**Homo sapiens Protein tyrosine phosphatase domain-containing protein 1 (PTPDC1)**

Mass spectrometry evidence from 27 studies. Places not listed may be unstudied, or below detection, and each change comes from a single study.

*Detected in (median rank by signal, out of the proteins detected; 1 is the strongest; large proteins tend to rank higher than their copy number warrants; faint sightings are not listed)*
- D283 Med cells	no. 3100 of 9600 (1 study)
- skeletal muscle	no. 3000 of 5100 (1 study)
- hippocampus	no. 3300 of 4800 (1 study)
- HEK293T cells	no. 4500 of 7800 (1 study)
- KCNR cells	no. 4900 of 8700 (1 study)
- MAST109 cells	no. 5000 of 8700 (1 study)
- Mast97 cells	no. 5300 of 8700 (1 study)
- SH-SY5Y cells	no. 5300 of 8100 (2 studies, 4600 to 6000)
- NCI-H660 cells	no. 6300 of 9500 (1 study)
- iPSC-derived cardiomyocytes	no. 7400 of 11000 (1 study)

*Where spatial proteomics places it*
- cytosol	NCI-H727 cells, HEK293 cells
- cytosol, including cytoskeleton	NCI-H322 cells

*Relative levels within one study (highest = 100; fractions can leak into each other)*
- MDA-MB-157 cells 100, HCC38 cells 76, HCC1419 cells 74, HCC1143 cells 69, down to CAL-51 cells 51
- Jurkat cells 100, HPB-ALL cells 85, MOLT-3 cells 84, REH cells 83, down to ALL-SIL cells 29

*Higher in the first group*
- doxycycline-induced AFG3L2 E408Q vs uninduced (DMSO), in human HEK cells with inducible His-tagged AFG3L2: 2.1× (n=5)
- doxycycline-induced SPG7 E409Q vs uninduced (DMSO), in human HEK cells with inducible His-tagged SPG7: 4.1× (n=5)
- day 1 vs day 0 of neuronal differentiation, in H9 human embryonic stem cells differentiating into induced neurons by NGN2 induction: 1.6× (n=2)
- day 2 vs day 0 of neuronal differentiation, in H9 human embryonic stem cells differentiating into induced neurons by NGN2 induction: 1.7× (n=2)
- day 4 vs day 0 of neuronal differentiation, in H9 human embryonic stem cells differentiating into induced neurons by NGN2 induction: 2× (n=2)
- day 6 vs day 0 of neuronal differentiation, in H9 human embryonic stem cells differentiating into induced neurons by NGN2 induction: 2.4× (n=2); this study has 3 more such comparisons
- day 14 of neuronal induction vs undifferentiated iPSCs, in human iPSC-derived cells carrying doxycycline-inducible NGN2, cultured feeder-free: quantified only in Day 14 neurons (n=3)
- day 7 of neuronal differentiation vs undifferentiated iPSCs, in human KOLF2.1J iPSCs differentiated into neurons in culture: 3.1× (n=5)
- day 10 of neuronal differentiation vs undifferentiated iPSCs, in human KOLF2.1J iPSCs differentiated into neurons in culture: 4× (n=5)
- day 14 of neuronal differentiation vs undifferentiated iPSCs, in human KOLF2.1J iPSCs differentiated into neurons in culture: 5.2× (n=5)
- day 21 of neuronal differentiation vs undifferentiated iPSCs, in human KOLF2.1J iPSCs differentiated into neurons in culture: 4× (n=5)
- day 28 of neuronal differentiation vs undifferentiated iPSCs, in human KOLF2.1J iPSCs differentiated into neurons in culture: 3.9× (n=5)
- aortic valve stenosis vs mitral valve regurgitation, in left ventricular myocardial tissue of human adults: 4.7× (n=17)
- IFN-γ (48 h) vs no IFN-γ, both with PTP4A1 siRNA, in human NCI-H1944 lung adenocarcinoma cells: 1.5× (n=3)

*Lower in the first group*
- alpha variant SARS-CoV-2 (7 days) vs not infected, in human Calu-3 lung adenocarcinoma cells: 1.3× (n=3)

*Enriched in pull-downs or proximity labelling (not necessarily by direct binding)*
- FLAG-MAPK1 pull-down vs empty vector pull-down, in anti-FLAG pull-downs from human HCT116 colon cancer cells: 2.1× (n=6)

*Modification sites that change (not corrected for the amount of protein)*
- S392 phosphorylation (A2A3K4): 10% serum (10 min) vs untreated, in human cardiac myocytes (HCM) in culture: 1.9× higher (n=4)
- S392 phosphorylation (A2A3K4): 10% serum (10 min) vs untreated, in human DLD-1 cells: 7.6× higher (n=4)
- S394 phosphorylation (A2A3K4): 10% serum (10 min) vs untreated, in human cardiac myocytes (HCM) in culture: 2.5× lower (n=4)
- S394 phosphorylation (A2A3K4): 10% serum (10 min) vs untreated, in human HaCaT cells: 43× lower (n=4)
- S394 phosphorylation (A2A3K4): 8 days vs 0 min of differentiation, in human pluripotent stem cells differentiating into cerebral organoids: 1.6× higher (n=4)
- S438 phosphorylation (A2A3K4): 10% serum (10 min) vs untreated, in human BT-474 cells: 2.4× higher (n=4)
- S438 phosphorylation (A2A3K4): 10% serum (10 min) vs untreated, in human DLD-1 cells: 2.3× higher (n=4)
- S438 phosphorylation (A2A3K4): MRTX1257 (24 h) vs DMSO, in human NCI-H358 lung cancer cells: 1.9× lower (n=4)
- S438 phosphorylation (A2A3K4): 10% serum (10 min) vs untreated, in human HaCaT cells: 7.5× higher (n=4)
- S438 phosphorylation (A2A3K4): EGF 5 nM (10 min) vs unstimulated in parental cells, in human MCF7 breast cancer cells: 8.7× higher (n=3)
- S438 phosphorylation (A2A3K4): 10% serum (10 min) vs untreated, in human ML-1 cells: 1.7× higher (n=4)
- S438 phosphorylation (A2A3K4): brigatinib (2.5 µM, 24 h) vs untreated, in human OVCAR-8 ovarian cancer cells: 2× lower (n=3)
- S438 phosphorylation (A2A3K4): trametinib (1 µM, 2 h) vs DMSO, in human WM239a melanoma cells stably expressing BRAF V600E: 4.5× lower (n=4)
- S505 phosphorylation (A2A3K4): 10% serum (10 min) vs untreated, in human ML-1 cells: 2× higher (n=4)
- S534 phosphorylation (A2A3K4): 10% serum (10 min) vs untreated, in human ML-1 cells: 3× higher (n=4)
- S547 phosphorylation (A2A3K4): 10% serum (10 min) vs untreated, in human ML-1 cells: 7.9× higher (n=4)
- T323 and/or T329 phosphorylation (A2A3K4): kinase-dead DYRK1A(K188R)-SFB vs wild-type DYRK1A-SFB overexpression, in human RPE-1 retinal pigment epithelial cells: 1.7× lower (n=4)
- T413 phosphorylation (A2A3K4): 10% serum (10 min) vs untreated, in human cardiac myocytes (HCM) in culture: 2.3× higher (n=4)
- T413 phosphorylation (A2A3K4): 10% serum (10 min) vs untreated, in human ML-1 cells: 1.9× higher (n=4)
- Y434 phosphorylation (A2A3K4): MRTX1257 (72 h) vs DMSO, in human NCI-H358 lung cancer cells: 1.8× lower (n=4)